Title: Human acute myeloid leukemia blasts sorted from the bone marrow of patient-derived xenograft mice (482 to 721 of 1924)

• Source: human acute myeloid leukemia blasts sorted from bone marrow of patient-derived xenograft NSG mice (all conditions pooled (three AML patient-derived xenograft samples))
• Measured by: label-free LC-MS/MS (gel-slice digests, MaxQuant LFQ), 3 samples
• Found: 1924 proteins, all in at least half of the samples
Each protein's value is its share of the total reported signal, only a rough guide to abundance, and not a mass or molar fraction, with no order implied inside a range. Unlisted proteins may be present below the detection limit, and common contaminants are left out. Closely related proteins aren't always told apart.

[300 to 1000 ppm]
• ABRACL
• ACADM
• ACAT1
• ADA
• AGTRAP
• AIFM1
• AKR7A2
• ALDH2
• ALYREF
• ANXA11
• ARF4
• ARHGAP1
• ATIC
• ATP5ME
• ATP5PD
• BID
• Btf3
• CACYBP
• CAD
• CBX3
• CD44
• CDC37
• CHCHD3
• COMT
• DAZAP1
• DDB1
• DLST
• DPP7
• Dynll2
• EEF1B2
• EFHD2
• Eftud2
• EIF3B
• EIF3G
• EIF3H
• ESYT1
• ETFA
• ETFB
• FASN
• FKBP1A
• FUBP1
• G6PD
• GLOD4
• GLUD1/GLUD2
• GRB2
• GSR
• GSS
• HDGF
• HEXB
• HLA-DPA1
• HM13
• HSD17B10
• HSPB1
• LAMTOR1
• LAMTOR3
• LASP1
• LBR
• LGALS9
• LMAN1
• LRRC15
• MATR3
• MCM3
• MCM7
• MGST1
• MGST2
• MGST3
• MOB1A/MOB1B
• MTCH2
• MYADM
• Myl6
• NAP1L1
• NAP1L4
• NARS1
• NASP
• NEDD8
• NPEPPS
• NUMA1
• PABPN1
• Pcbp2
• PFAS
• PGLS
• PGM2
• PLP2
• PPA2
• PPM1F
• PPP1CA
• PSMB10
• PSMB4
• PSMB6
• PSMC5
• PSMD2
• PYGL
• Rab1a
• RAB32
• RAB3D
• RANBP1
• RBM8A
• RCC2
• RPA1
• RPA2
• Rpl10/Rpl10l
• RPL36
• Rps24
• Rps27
• RUVBL1
• S100A11
• SCAMP2
• SCCPDH
• SEC11A
• SEPTIN6
• SEPTIN7
• SERPINB6
• SF3A2
• SHMT2
• SNRPA
• Snrpb2
• Snrpe
• Snrpg
• SOD2
• SRSF2/SRSF8
• SSB
• STING1
• Stt3a
• SYNGR2
• SYPL1
• THRAP3
• TMPO
• TOR1AIP1
• TPP2
• TPR
• TSNAX
• TXNDC5
• TXNRD1
• U2af1/U2af1l4
• UQCR10
• UQCRQ
• USP5
• WARS1
• YWHAH
• ZYX

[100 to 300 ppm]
• ACAA2
• ACP1
• ADH5
• AKR1A1
• ANPEP
• ANXA4
• ANXA5
• ANXA7
• AP1B1
• Arf6
• ARRB1
• ATP5MF
• ATP6V1B2
• Atp6v1e1
• BLVRB
• C1QBP
• CCAR2
• CIRBP
• COPA
• COX6A1
• Csrp1
• CTSS
• CTSZ
• CZIB
• DCXR
• DDX3X/DDX3Y
• DHX15
• DNAJC8
• DPYD
• DPYSL2
• DUT
• ECHS1
• EIF5B
• ERH
• ERLIN1
• ERO1A
• ETHE1
• FLII
• Fus
• G3BP1
• GART
• GCA
• GPX4
• H1-5
• HEXA
• HNRNPUL2
• HSD17B4
• ITGAM
• KIF5B
• LNPEP
• LY75
• LYPLA1
• MAGOHB
• MBOAT7
• MCM2
• MCM5
• ME2
• MICAL1
• MLEC
• MYL12A/MYL12B/MYL9
• MYO18A
• NDUFA13
• NDUFB4
• NUDC
• NUDT5
• NUP210
• OTUB1
• Pafah1b2
• PDCD4
• PDCD6
• PDHA1
• PGM1
• PLD4
• Prmt1
• PSMD4
• Rbbp7
• RNASEH2B
• RRBP1
• SARS1
• SEC22B
• SF1
• SNRPA1
• SRP9
• SRPRB
• STT3B
• SYK
• TARS1
• TBCA
• TNFAIP8L2
• Tra2b
• TUBA1A/TUBA3D/TUBA3C
• TWF2
• TXNL1
• U2af2
• UFC1
• VAMP3
• VPS29
• VPS35
• WAS
• XPO1